Proteins co-purifying with Atg1-3GFP in atg11-deleted Saccharomyces cerevisiae under phosphate starvation

Atg1 carrying three GFP tags was pulled down with anti-GFP from yeast lacking ATG11 after 8 hours of phosphate starvation and compared with pull-downs of GFP alone. Atg11 is the scaffold subunit that connects the Atg1 kinase complex to selective autophagy receptors, so this shows which partners Atg1 keeps without it.

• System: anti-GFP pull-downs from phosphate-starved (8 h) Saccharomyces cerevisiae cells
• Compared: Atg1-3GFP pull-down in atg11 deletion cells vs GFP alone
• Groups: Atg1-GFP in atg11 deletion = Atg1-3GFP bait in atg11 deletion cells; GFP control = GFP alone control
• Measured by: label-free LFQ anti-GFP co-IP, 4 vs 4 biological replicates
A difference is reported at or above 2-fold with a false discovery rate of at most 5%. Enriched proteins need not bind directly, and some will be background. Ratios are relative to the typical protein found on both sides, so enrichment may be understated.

Of 941 proteins compared, 10 were enriched.

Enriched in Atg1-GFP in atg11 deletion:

| Gene name | Accession | Name | Fold | Consistent replicates |
| --- | --- | --- | --- | --- |
| ATG1 | P53104 | Serine/threonine-protein kinase ATG1 | 2900-fold | 4/4 |
| MTC1 | P47018 | Maintenance of telomere capping protein 1 | 8.1-fold | 4/4 |
| YMR124W | P39523 | Uncharacterized protein YMR124W | 5.4-fold | 4/4 |
| NUP100 | Q02629 | Nucleoporin NUP100/NSP100 | 3.4-fold | 4/4 |

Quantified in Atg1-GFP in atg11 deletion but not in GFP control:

| Symbol | Protein id | Protein | Replicates detected |
| --- | --- | --- | --- |
| ATG17 | Q06410 | Autophagy-related protein 17 | 4/4 |
| ATG31 | Q12421 | Autophagy-related protein 31 | 4/4 |
| ATG29 | Q12092 | Autophagy-related protein 29 | 4/4 |
| ATG8 | P38182 | Autophagy-related protein 8 | 4/4 |
| VAN1 | P23642 | Mannan polymerase I complex VAN1 subunit | 4/4 |
| CAF120 | P53836 | CCR4-NOT transcriptional complex subunit CAF120 | 4/4 |

Atg17, Atg29 and Atg31, which form a stable subcomplex, were still detected only with the Atg1 bait, as was Atg8. The phosphate sensor Pho81 is not among the enriched proteins in these cells.